gldN GldN, Flavobacterium johnsoniae [A5FIT1]

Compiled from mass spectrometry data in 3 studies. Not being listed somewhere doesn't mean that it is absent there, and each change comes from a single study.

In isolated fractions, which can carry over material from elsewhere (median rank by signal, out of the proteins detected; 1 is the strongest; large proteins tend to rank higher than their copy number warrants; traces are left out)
- cultured cells, membranes: no. 100 of 1700 (2 studies, 30 to 180)
- cultured cells, soluble fraction: no. 290 of 2400 (1 study)
- cultured cells, culture medium: no. 240 of 1200 (1 study)

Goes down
- lolB1 deletion vs wild type [outer membrane fraction of Flavobacterium johnsoniae UW101 grown in CYE medium]: 4.6× (n=5)